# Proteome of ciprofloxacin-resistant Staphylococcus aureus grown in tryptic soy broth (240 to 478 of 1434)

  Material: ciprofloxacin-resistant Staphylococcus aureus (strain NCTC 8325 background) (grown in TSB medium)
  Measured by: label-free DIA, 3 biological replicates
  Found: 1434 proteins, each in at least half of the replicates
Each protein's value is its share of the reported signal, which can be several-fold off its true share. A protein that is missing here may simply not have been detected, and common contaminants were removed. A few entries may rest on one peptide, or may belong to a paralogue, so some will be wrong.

Rank,Symbol,Description,Amount (%)
240,SAOUHSC_02666,DUF4889 domain-containing protein,0.085
241,spoVG,Putative septation protein SpoVG,0.084
242,rex,Redox-sensing transcriptional repressor Rex,0.084
243,femA,Aminoacyltransferase FemA,0.083
244,SAOUHSC_01838,Serine protease HtrA-like,0.083
245,secA1,Protein translocase subunit SecA 1,0.082
246,nfrA,NADPH-dependent oxidoreductase,0.081
247,SAOUHSC_00669,DUF47 domain-containing protein,0.081
248,lepA,Elongation factor 4,0.081
249,SAOUHSC_00367,L-cystine uptake protein TcyP,0.081
250,SAOUHSC_01630,Rhodanese domain-containing protein,0.08
251,vraR,Response regulator protein VraR,0.08
252,atpG,ATP synthase gamma chain,0.079
253,thyA,Thymidylate synthase,0.079
254,SAOUHSC_02577,Putative 2-hydroxyacid dehydrogenase SAOUHSC_02577,0.079
255,dltC,D-alanyl carrier protein,0.079
256,purB,Adenylosuccinate lyase,0.078
257,recA,Protein RecA,0.078
258,der,GTPase Der,0.078
259,SAOUHSC_00049,DNA2/NAM7 helicase-like C-terminal domain-containing protein,0.077
260,valS,Valine--tRNA ligase,0.077
261,bipA,Large ribosomal subunit assembly factor BipA,0.077
262,pyrR,Bifunctional protein PyrR,0.077
263,xpt,Xanthine phosphoribosyltransferase,0.076
264,zwf,Glucose-6-phosphate 1-dehydrogenase,0.076
265,nadE,NH(3)-dependent NAD(+) synthetase,0.076
266,sarV,HTH-type transcriptional regulator SarV,0.075
267,SAOUHSC_01810,"NADP-dependent malic enzyme, putative",0.075
268,prs,Ribose-phosphate pyrophosphokinase,0.075
269,murA,UDP-N-acetylglucosamine 1-carboxyvinyltransferase,0.075
270,ileS,Isoleucine--tRNA ligase,0.074
271,SAOUHSC_01165,"Uracil permease, putative",0.074
272,SAOUHSC_02697,"Amino acid ABC transporter, ATP-binding protein, putative",0.074
273,SAOUHSC_01868,Putative dipeptidase SAOUHSC_01868,0.074
274,SAOUHSC_01867,D-alanine aminotransferase,0.074
275,SAOUHSC_00675,Probable transcriptional regulatory protein SAOUHSC_00675,0.073
276,prfA,Peptide chain release factor 1,0.073
277,SAOUHSC_00074,"Periplasmic binding protein, putative",0.073
278,murC,UDP-N-acetylmuramate--L-alanine ligase,0.073
279,SAOUHSC_00485,Hypoxanthine phosphoribosyltransferase,0.073
280,SAOUHSC_00742,Ribonucleoside-diphosphate reductase,0.072
281,rpoZ,DNA-directed RNA polymerase subunit omega,0.072
282,tyrS,Tyrosine--tRNA ligase,0.072
283,isdA,Iron-regulated surface determinant protein A,0.071
284,cysS,Cysteine--tRNA ligase,0.071
285,SAOUHSC_00349,Single-stranded DNA-binding protein,0.071
286,SAOUHSC_00336,Probable acetyl-CoA acyltransferase,0.071
287,leuS,Leucine--tRNA ligase,0.071
288,SAOUHSC_02694,Thioredoxin-like fold domain-containing protein,0.071
289,SAOUHSC_01968,HIT domain-containing protein,0.069
290,plsX,Phosphate acyltransferase,0.069
291,SAOUHSC_01850,Catabolite control protein A,0.069
292,SAOUHSC_01354,"Sodium:alanine symporter family protein, putative",0.068
293,SAOUHSC_00973,Uncharacterized protein,0.068
294,SAOUHSC_01433,DegV family protein,0.067
295,SAOUHSC_02158,Aminotransferase class I/classII large domain-containing protein,0.067
296,SAOUHSC_01969,YtxH domain-containing protein,0.067
297,SAOUHSC_02912,PhnB-like domain-containing protein,0.067
298,katA,Catalase,0.066
299,clpC,ATP-dependent Clp protease ATP-binding subunit ClpC,0.066
300,SAOUHSC_01852,Chorismate mutase domain-containing protein,0.066
301,SAOUHSC_02574,"6-phosphogluconate dehydrogenase, decarboxylating",0.066
302,rsbW,Serine-protein kinase RsbW,0.066
303,SAOUHSC_01819,Putative universal stress protein SAOUHSC_01819,0.065
304,sdrD,Serine-aspartate repeat-containing protein D,0.065
305,SAOUHSC_02443,Alkaline shock response membrane anchor protein AmaP,0.065
306,argS,Arginine--tRNA ligase,0.065
307,SAOUHSC_01392,"ABC transporter, ATP-binding protein, putative",0.065
308,SAOUHSC_00562,pyridoxal kinase,0.065
309,SAOUHSC_01249,Riboflavin biosynthesis protein,0.065
310,SAOUHSC_01719,UPF0473 protein SAOUHSC_01719,0.064
311,alr1,Alanine racemase 1,0.064
312,SAOUHSC_01622,Uncharacterized protein,0.064
313,tarL,Teichoic acid ribitol-phosphate polymerase TarL,0.064
314,SAOUHSC_01623,Biotin carboxylase,0.064
315,SAOUHSC_02372,DUF2750 domain-containing protein,0.064
316,yidC,Membrane protein insertase YidC,0.064
317,cspA,Cold shock protein CspA,0.064
318,SAOUHSC_01828,GAF domain protein,0.064
319,SAOUHSC_02417,Iron-sulfur cluster carrier protein,0.064
320,SAOUHSC_00906,Uncharacterized protein SAOUHSC_00906,0.063
321,SAOUHSC_00513,Putative TrmH family tRNA/rRNA methyltransferase,0.063
322,gmk,Guanylate kinase,0.063
323,SAOUHSC_01803,Amino acid permease/ SLC12A domain-containing protein,0.063
324,SAOUHSC_00707,Tagatose-6-phosphate kinase,0.063
325,chdC,Coproheme decarboxylase,0.063
326,SAOUHSC_01610,Bacilliredoxin SAOUHSC_01610,0.063
327,mscL,Large-conductance mechanosensitive channel,0.062
328,pyrF,Orotidine 5'-phosphate decarboxylase,0.062
329,ffh,Signal recognition particle protein,0.062
330,pheT,Phenylalanine--tRNA ligase beta subunit,0.062
331,alaS,Alanine--tRNA ligase,0.062
332,SAOUHSC_01158,DivIVA domain-containing protein,0.062
333,rnj1,Ribonuclease J 1,0.062
334,secD,Multifunctional fusion protein,0.062
335,SAOUHSC_01067,DUF420 domain-containing protein,0.061
336,trpS,Tryptophan--tRNA ligase,0.061
337,fabH,Beta-ketoacyl-[acyl-carrier-protein] synthase III,0.061
338,accD,Acetyl-coenzyme A carboxylase carboxyl transferase subunit beta,0.061
339,SAOUHSC_01677,Uncharacterized protein,0.06
340,proS,Proline--tRNA ligase,0.06
341,apt,Adenine phosphoribosyltransferase,0.059
342,sucC,Succinate--CoA ligase [ADP-forming] subunit beta,0.059
343,hemL1,"Glutamate-1-semialdehyde 2,1-aminomutase 1",0.059
344,SAOUHSC_00539,Deoxynucleoside kinase domain-containing protein,0.059
345,SAOUHSC_01198,Malonyl CoA-acyl carrier protein transacylase,0.058
346,deoB,Phosphopentomutase,0.058
347,gpsB,Cell cycle protein GpsB,0.058
348,moaA,"GTP 3',8-cyclase",0.058
349,SAOUHSC_00444,Nucleoid-associated protein SAOUHSC_00444,0.058
350,deoC,Deoxyribose-phosphate aldolase,0.058
351,SAOUHSC_00801,Protein translocase subunit SecG,0.057
352,SAOUHSC_02579,FAD-binding domain-containing protein,0.056
353,SAOUHSC_00835,Arsenate reductase,0.056
354,dagK,Diacylglycerol kinase,0.056
355,SAOUHSC_01259,HTH cro/C1-type domain-containing protein,0.056
356,glpK,Glycerol kinase,0.055
357,nfo,Probable endonuclease 4,0.055
358,SAOUHSC_00992,"Transcriptional regulator, MarR family, putative",0.054
359,SAOUHSC_00327,FTR1 family iron permease,0.054
360,rho,Transcription termination factor Rho,0.054
361,gyrA,DNA gyrase subunit A,0.054
362,tarJ,Ribulose-5-phosphate reductase 1,0.054
363,rpsR,Small ribosomal subunit protein bS18,0.054
364,SAOUHSC_00711,HlyC/CorC family transporter,0.054
365,SAOUHSC_02747,YdhG-like domain-containing protein,0.054
366,tgt,Queuine tRNA-ribosyltransferase,0.054
367,SAOUHSC_01110,Fibrinogen-binding protein,0.053
368,SAOUHSC_00948,AI-2E family transporter,0.053
369,SAOUHSC_02549,"Molybdenum ABC transporter, periplasmic molybdate-binding protein",0.053
370,hslO,33 kDa chaperonin,0.052
371,SAOUHSC_00974,"Glycosyl transferase, group 1",0.052
372,SAOUHSC_01074,Uncharacterized protein,0.052
373,SAOUHSC_01698,CRM domain-containing protein,0.051
374,SAOUHSC_00642,Transport permease protein,0.051
375,SAOUHSC_02590,Amino acid permease/ SLC12A domain-containing protein,0.051
376,SAOUHSC_00182,Isoprenylcysteine carboxyl methyltransferase family protein,0.051
377,cdr,Coenzyme A disulfide reductase,0.051
378,sarR,HTH-type transcriptional regulator SarR,0.051
379,accA,Acetyl-coenzyme A carboxylase carboxyl transferase subunit alpha,0.051
380,hpf,Ribosome hibernation promotion factor,0.051
381,pheS,Phenylalanine--tRNA ligase alpha subunit,0.05
382,SAOUHSC_02302,"SigmaB regulation protein RsbU, putative",0.05
383,SAOUHSC_00844,Lipoprotein,0.05
384,folD,Bifunctional protein FolD,0.049
385,SAOUHSC_02978,"Phage infection protein, putative",0.049
386,SAOUHSC_02630,p-hydroxybenzoic acid efflux pump subunit AaeA-like beta-barrel domain-containing protein,0.049
387,SAOUHSC_00917,YbhB/YbcL family Raf kinase inhibitor-like protein,0.049
388,murT,Lipid II isoglutaminyl synthase (glutamine-hydrolyzing) subunit MurT,0.048
389,SAOUHSC_02467,Alpha-acetolactate decarboxylase,0.048
390,tagH,Teichoic acids export ATP-binding protein TagH,0.048
391,SAOUHSC_01499,Uncharacterized protein,0.047
392,SAOUHSC_01626,"Proline dipeptidase, putative",0.046
393,lipA,Lipoyl synthase,0.046
394,ureF,Urease accessory protein UreF,0.046
395,SAOUHSC_01019,Energy-coupling factor transporter transmembrane protein EcfT,0.046
396,ddl,D-alanine--D-alanine ligase,0.046
397,ezrA,Septation ring formation regulator EzrA,0.045
398,SAOUHSC_00663,N-acetyltransferase domain-containing protein,0.045
399,SAOUHSC_01587,Pseudouridine synthase,0.044
400,SAOUHSC_00326,Deferrochelatase,0.044
401,hemC,Porphobilinogen deaminase,0.044
402,gpsA,Glycerol-3-phosphate dehydrogenase [NAD(P)+],0.044
403,isaB,Immunodominant staphylococcal antigen B,0.044
404,SAOUHSC_01460,THUMP domain-containing protein,0.044
405,SAOUHSC_00756,Glycerate kinase,0.043
406,sdrC,Serine-aspartate repeat-containing protein C,0.043
407,nusG,Transcription termination/antitermination protein NusG,0.043
408,proC,Pyrroline-5-carboxylate reductase,0.043
409,SAOUHSC_00501,NupC/NupG family nucleoside CNT transporter,0.043
410,SAOUHSC_01477,Zinc metallopeptidase,0.043
411,mtnN,5'-methylthioadenosine/S-adenosylhomocysteine nucleosidase,0.042
412,queA,S-adenosylmethionine:tRNA ribosyltransferase-isomerase,0.042
413,folE2,GTP cyclohydrolase FolE2,0.042
414,trmFO,Methylenetetrahydrofolate--tRNA-(uracil-5-)-methyltransferase TrmFO,0.042
415,panC,Pantothenate synthetase,0.042
416,ftsY,Signal recognition particle receptor FtsY,0.042
417,prfC,Peptide chain release factor 3,0.042
418,SAOUHSC_01646,Glucokinase,0.042
419,SAOUHSC_01163,Pseudouridine synthase,0.042
420,murG,UDP-N-acetylglucosamine--N-acetylmuramyl-(pentapeptide) pyrophosphoryl-undecaprenol N-acetylglucosamine transferase,0.042
421,hslU,ATP-dependent protease ATPase subunit HslU,0.042
422,SAOUHSC_01612,Pyruvate dehydrogenase E1 component subunit beta,0.041
423,SAOUHSC_01871,"Polysaccharide biosynthesis protein, putative",0.041
424,SAOUHSC_01039,Lipoprotein,0.041
425,SAOUHSC_01260,CDP-diacylglycerol--glycerol-3-phosphate 3-phosphatidyltransferase,0.041
426,SAOUHSC_02587,CAAX prenyl protease 2/Lysostaphin resistance protein A-like domain-containing protein,0.041
427,gyrB,DNA gyrase subunit B,0.041
428,perR,Peroxide-responsive repressor PerR,0.041
429,SAOUHSC_01237,Isoprenyl transferase,0.041
430,SAOUHSC_03034,Arylamine N-acetyltransferase,0.041
431,SAOUHSC_01908,NERD domain-containing protein,0.041
432,sigA,RNA polymerase sigma factor SigA,0.041
433,SAOUHSC_02152,"ABC transporter, ATP-binding protein, putative",0.04
434,SAOUHSC_02829,Putative NAD(P)H nitroreductase SAOUHSC_02829,0.04
435,nnrD,ADP-dependent (S)-NAD(P)H-hydrate dehydratase,0.04
436,SAOUHSC_02544,Molybdenum cofactor biosynthesis protein B,0.04
437,SAOUHSC_02791,8-oxo-dGTP diphosphatase,0.04
438,mnmG,tRNA uridine 5-carboxymethylaminomethyl modification enzyme MnmG,0.04
439,SAOUHSC_01999,thioredoxin-dependent peroxiredoxin,0.04
440,SAOUHSC_01801,Isocitrate dehydrogenase [NADP],0.04
441,tdk,Thymidine kinase,0.04
442,SAOUHSC_00334,ABC-2 transporter permease,0.04
443,SAOUHSC_02929,Putative long chain fatty acid-CoA ligase VraA,0.04
444,SAOUHSC_00616,AB hydrolase-1 domain-containing protein,0.04
445,SAOUHSC_01077,DUF177 domain-containing protein,0.04
446,SAOUHSC_01821,DNA methylase adenine-specific domain-containing protein,0.039
447,azo1,FMN-dependent NADPH-azoreductase,0.039
448,rbfA,Ribosome-binding factor A,0.039
449,SAOUHSC_02279,Gcp-like domain-containing protein,0.039
450,SAOUHSC_00228,Glycosyltransferase family 2 protein,0.039
451,SAOUHSC_00849,Probable cysteine desulfurase,0.038
452,SAOUHSC_00866,"D-isomer specific 2-hydroxyacid dehydrogenase, NAD binding domain protein",0.038
453,cvfB,Conserved virulence factor B,0.038
454,SAOUHSC_00738,Major facilitator superfamily (MFS) profile domain-containing protein,0.038
455,SAOUHSC_00362,NDxxF motif lipoprotein,0.038
456,SAOUHSC_01123,XRE family transcriptional regulator,0.038
457,SAOUHSC_02092,"Aminopeptidase PepS, putative",0.038
458,gcvH,Glycine cleavage system H protein,0.038
459,murD,UDP-N-acetylmuramoylalanine--D-glutamate ligase,0.038
460,SAOUHSC_00550,Bacillithiol biosynthesis deacetylase BshB2,0.038
461,metN2,Methionine import ATP-binding protein MetN 2,0.038
462,SAOUHSC_00309,3-beta hydroxysteroid dehydrogenase/isomerase domain-containing protein,0.038
463,dapH,"2,3,4,5-tetrahydropyridine-2,6-dicarboxylate N-acetyltransferase",0.037
464,SAOUHSC_02727,Peptidase C39-like domain-containing protein,0.037
465,SAOUHSC_00688,Cytokinin riboside 5'-monophosphate phosphoribohydrolase,0.037
466,mnhF1,Na(+)/H(+) antiporter subunit F1,0.037
467,sucD,Succinate--CoA ligase [ADP-forming] subunit alpha,0.037
468,SAOUHSC_02133,Nicotinate phosphoribosyltransferase,0.037
469,SAOUHSC_00787,Nucleotide-binding protein SAOUHSC_00787,0.037
470,SAOUHSC_02363,Putative aldehyde dehydrogenase,0.037
471,pcrA,ATP-dependent DNA helicase PcrA,0.036
472,SAOUHSC_02652,Enoyl reductase (ER) domain-containing protein,0.036
473,scdA,Iron-sulfur cluster repair protein ScdA,0.036
474,nagD,Acid sugar phosphatase,0.036
475,SAOUHSC_00893,"FMN oxidoreductase, putative",0.036
476,infA,Translation initiation factor IF-1,0.036
477,SAOUHSC_02374,Peptidase M20 domain-containing protein 2,0.035
478,SAOUHSC_01487,"Menaquinone biosynthesis methyltransferase, putative",0.035